Title: Proximity partners of zinc-finger-mutant versus wild-type ZFP36L1-APEX2 in human HEK293T cells

ZFP36L1, a relative of the anti-inflammatory mRNA-decay protein tristetraprolin (TTP), binds AU-rich elements through two zinc fingers and steers bound mRNAs toward degradation. Wild-type ZFP36L1 and a zinc-finger mutant that cannot bind RNA were each fused to the peroxidase APEX2 and induced with doxycycline in HEK293T cells. Nearby proteins were then biotin-labelled and captured on streptavidin. Comparing the two fusions shows which neighbours depend on the protein's ability to bind RNA.

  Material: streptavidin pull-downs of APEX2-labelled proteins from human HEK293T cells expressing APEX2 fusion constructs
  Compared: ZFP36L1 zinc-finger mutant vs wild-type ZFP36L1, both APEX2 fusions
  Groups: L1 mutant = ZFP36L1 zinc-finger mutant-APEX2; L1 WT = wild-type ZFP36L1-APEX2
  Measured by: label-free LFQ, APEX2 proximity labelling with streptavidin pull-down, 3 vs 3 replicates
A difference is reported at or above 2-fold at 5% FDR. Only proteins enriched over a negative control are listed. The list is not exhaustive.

Of 3652 proteins tested, 1 was higher and 76 lower in “L1 mutant” than in “L1 WT”.

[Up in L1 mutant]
gene_name	protein_name	fold_change
CRACD	Capping protein-inhibiting regulator of actin dynamics	2.3-fold

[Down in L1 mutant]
gene	name	fold_change
NYNRIN	Protein NYNRIN	17-fold
DAGLB	Diacylglycerol lipase-beta	5.9-fold
PIK3C2B	Phosphatidylinositol 4-phosphate 3-kinase C2 domain-containing subunit beta	5.7-fold
AHNAK2	Protein AHNAK2	4.4-fold
NECTIN2	Nectin-2	4.4-fold
ARMC9	LisH domain-containing protein ARMC9	4.2-fold
LSM1	U6 snRNA-associated Sm-like protein LSm1	4.1-fold
DENND2B	DENN domain-containing protein 2B	3.9-fold
ZFYVE1	Zinc finger FYVE domain-containing protein 1	3.9-fold
UAP1L1	UDP-N-acetylhexosamine pyrophosphorylase-like protein 1	3.8-fold
LRIG2	Leucine-rich repeats and immunoglobulin-like domains protein 2	3.8-fold
APBA2	Amyloid-beta A4 precursor protein-binding family A member 2	3.8-fold
ZFYVE26	Zinc finger FYVE domain-containing protein 26	3.4-fold
EXOC3	Exocyst complex component 3	3.2-fold
SH2B2	SH2B adapter protein 2	3.2-fold
ESPNL	Espin-like protein	3.1-fold
KIAA0513	Uncharacterized protein KIAA0513	3-fold
TRIM26	Tripartite motif-containing protein 26	3-fold
TECPR1	Tectonin beta-propeller repeat-containing protein 1	2.9-fold
MINK1	Misshapen-like kinase 1	2.8-fold
DCP1B	mRNA-decapping enzyme 1B	2.8-fold
GIGYF1	GRB10-interacting GYF protein 1	2.8-fold
POR	NADPH--cytochrome P450 reductase	2.7-fold
PPP1R13L	RelA-associated inhibitor	2.7-fold
EIF4ENIF1	Eukaryotic translation initiation factor 4E transporter	2.7-fold
CGN	Cingulin	2.6-fold
KIF24	Kinesin-like protein KIF24	2.6-fold
STK38	Serine/threonine-protein kinase 38	2.6-fold
CUL7	Cullin-7	2.5-fold
VIPAS39	Spermatogenesis-defective protein 39 homolog	2.5-fold
STAT6	Signal transducer and activator of transcription 6	2.5-fold
FBLIM1	Filamin-binding LIM protein 1	2.5-fold
RBSN	Rabenosyn-5	2.5-fold
PDCD4	Programmed cell death protein 4	2.5-fold
STAT2	Signal transducer and activator of transcription 2	2.5-fold
ERBB2	Receptor tyrosine-protein kinase erbB-2	2.5-fold
BCAP31	B-cell receptor-associated protein 31	2.4-fold
LSM14B	Protein LSM14 homolog B	2.4-fold
POLR1C	DNA-directed RNA polymerases I and III subunit RPAC1	2.4-fold
FIG4	Polyphosphoinositide phosphatase	2.4-fold
RAE1	mRNA export factor RAE1	2.4-fold
SNX29/SNX29P2	Sorting nexin-29	2.4-fold
HOOK2	Protein Hook homolog 2	2.4-fold
CD81	CD81 antigen	2.3-fold
PLEKHM2	Pleckstrin homology domain-containing family M member 2	2.3-fold
AP1M1	AP-1 complex subunit mu-1	2.3-fold
SNAP47	Synaptosomal-associated protein 47	2.3-fold
SYNGR2	Synaptogyrin-2	2.3-fold
WDR81	WD repeat-containing protein 81	2.3-fold
CRMP1	Dihydropyrimidinase-related protein 1	2.2-fold
SMG6	Telomerase-binding protein EST1A	2.2-fold
CCDC93	Coiled-coil domain-containing protein 93	2.2-fold
DCTN2	Dynactin subunit 2	2.2-fold
BABAM2	BRISC and BRCA1-A complex member 2	2.2-fold
RBPMS	RNA-binding protein with multiple splicing	2.2-fold
LRSAM1	E3 ubiquitin-protein ligase LRSAM1	2.2-fold
EDC3	Enhancer of mRNA-decapping protein 3	2.2-fold
PATL1	Protein PAT1 homolog 1	2.2-fold
CNNM2	Metal transporter CNNM2	2.1-fold
LGALS3	Galectin-3	2.1-fold
VPS35L	VPS35 endosomal protein-sorting factor-like	2.1-fold
ARHGAP12	Rho GTPase-activating protein 12	2.1-fold
KRT8	Keratin, type II cytoskeletal 8	2.1-fold
DBN1	Drebrin	2.1-fold
LSM14A	Protein LSM14 homolog A	2.1-fold
ARFGAP2	ADP-ribosylation factor GTPase-activating protein 2	2.1-fold
EDC4	Enhancer of mRNA-decapping protein 4	2.1-fold
ALDH7A1	Alpha-aminoadipic semialdehyde dehydrogenase	2.1-fold
VPS8	Vacuolar protein sorting-associated protein 8 homolog	2.1-fold
FAM193B	Protein FAM193B	2.1-fold
BAIAP2	BAR/IMD domain-containing adapter protein 2	2.1-fold
IST1	IST1 homolog	2-fold
EIF3B	Eukaryotic translation initiation factor 3 subunit B	2-fold
ATG9A	Autophagy-related protein 9A	2-fold
NBEAL2	Neurobeachin-like protein 2	2-fold
PYM1	Partner of Y14 and mago	2-fold

Many proteins labelled more strongly by wild-type than by mutant ZFP36L1 belong to the mRNA decapping and translational-repression machinery of P-bodies. These include LSM1, the decapping cofactor DCP1B, LSM14A and LSM14B, the 4E-transporter EIF4ENIF1 and GIGYF1. This fits the idea that RNA binding is needed for ZFP36L1 to reach the mRNA decay machinery.